Gallus gallus TGS1 (Trimethylguanosine synthase)

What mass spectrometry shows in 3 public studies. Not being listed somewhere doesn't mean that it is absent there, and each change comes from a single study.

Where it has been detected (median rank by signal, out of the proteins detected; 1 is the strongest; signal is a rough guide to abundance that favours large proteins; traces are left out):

midbrain	no. 1300 of 5800 (1 study)
DT40 cells	no. 3800 of 6100 (1 study)
brain	no. 4000 of 6300 (1 study)